## Kinase target engagement by 1 µM acalabrutinib in human MV4-11 leukaemia cells

Acalabrutinib is a covalent inhibitor of Bruton's tyrosine kinase (BTK), designed for greater selectivity than ibrutinib. Live MV4-11 cells were pretreated with 1 µM drug or vehicle and then exposed to XO44, a probe that covalently labels the ATP-site lysine of many kinases. Biotin-tagged proteins were pulled down and quantified label-free. Loss of probe capture indicates that the drug occupies that kinase in the cell.

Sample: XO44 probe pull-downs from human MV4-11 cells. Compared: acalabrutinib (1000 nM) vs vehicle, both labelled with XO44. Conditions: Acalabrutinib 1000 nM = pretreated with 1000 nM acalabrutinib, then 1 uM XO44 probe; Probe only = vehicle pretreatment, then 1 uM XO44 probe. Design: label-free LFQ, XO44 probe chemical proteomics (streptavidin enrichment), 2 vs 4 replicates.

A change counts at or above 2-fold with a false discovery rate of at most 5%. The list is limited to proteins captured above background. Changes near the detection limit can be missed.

Of 180 proteins compared, none was higher and 1 lower in “Acalabrutinib 1000 nM” than in “Probe only”.

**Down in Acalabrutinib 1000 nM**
{"symbol": "BTK", "protein": "Tyrosine-protein kinase BTK", "fold": "57-fold"}

BTK's probe capture clearly drops, in line with the high selectivity described for acalabrutinib.